# PXG4 – Probable peroxygenase 4, Arabidopsis thaliana

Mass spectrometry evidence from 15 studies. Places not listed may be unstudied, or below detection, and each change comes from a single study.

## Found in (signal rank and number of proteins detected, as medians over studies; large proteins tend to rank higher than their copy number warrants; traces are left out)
- root | rank 1600 of 5700 (6 studies, 840 to 3000)
- seed | rank 2200 of 7800 (1 study)
- shoot | rank 2800 of 6100 (2 studies, 2500 to 3000)
- dry seed | rank 1900 of 2800 (1 study)
- whole plant | rank 3500 of 8500 (2 studies, 2700 to 4200)
- mature pollen | rank 2500 of 3700 (1 study)

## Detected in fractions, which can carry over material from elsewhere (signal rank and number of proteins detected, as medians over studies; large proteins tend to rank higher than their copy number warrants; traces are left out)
- seed, polysomes | rank 1400 of 6400 (1 study)

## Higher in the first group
- Arabidopsis thaliana cell suspension cultures | light-grown vs dark-grown | 2.6-fold (n=4)
- Arabidopsis thaliana plants | carbon starvation vs control with carbon, in atg5 knockout | quantified only in atg5 carbon starvation (n=4)

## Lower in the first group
- seeds of Arabidopsis thaliana accession Col-0 | imbibed (48 h) vs after-ripened seeds, monosomal fraction | quantified only in Col AR mono (n=3)
- seeds of Arabidopsis thaliana accession Col-0 | imbibed (48 h) vs freshly harvested seeds, polysomal fraction | 3.8-fold (n=3)

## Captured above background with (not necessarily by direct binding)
- streptavidin pull-downs from 7-day-old Arabidopsis thaliana seedlings expressing TurboID-Venus-ROP6 vs streptavidin pull-downs from 7-day-old Arabidopsis thaliana seedlings expressing TurboID-YFP | TurboID-ROP6 pull-down vs TurboID-YFP alone, both mock-treated | quantified only in ROP6 mock (n=3)
- streptavidin pull-downs from 7-day-old Arabidopsis thaliana seedlings expressing TurboID-Venus-ROP6 vs streptavidin pull-downs from 7-day-old Arabidopsis thaliana seedlings expressing TurboID-YFP | TurboID-ROP6 pull-down vs TurboID-YFP alone, both IAA-treated | quantified only in ROP6 IAA (n=3)

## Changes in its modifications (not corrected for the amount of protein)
- K99 ubiquitination (K-ε-GG) (Q9CAB7): 10-day-old Arabidopsis thaliana seedlings | dexamethasone (10 µM, 6 h, VND7 induction) vs mock, in VND7-VP16-GR line | 5.3-fold higher (n=4)